Oryza sativa Os08g0524000 – Signal recognition particle receptor subunit beta

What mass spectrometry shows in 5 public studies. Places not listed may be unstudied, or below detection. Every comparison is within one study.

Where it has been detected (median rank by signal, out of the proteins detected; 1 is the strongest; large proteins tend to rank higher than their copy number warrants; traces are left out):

• leaf [#2600 of 7500 (3 studies, 1200 to 3300)]
• seedling [#2100 of 4200 (1 study)]
• shoot (Oryza sativa with Rhizoctonia solani) [#2400 of 4300 (1 study)]
• shoot [#2500 of 4300 (1 study)]

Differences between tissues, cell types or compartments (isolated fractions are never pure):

• Oryza sativa | seed vs leaf | 5.5× higher (n=3)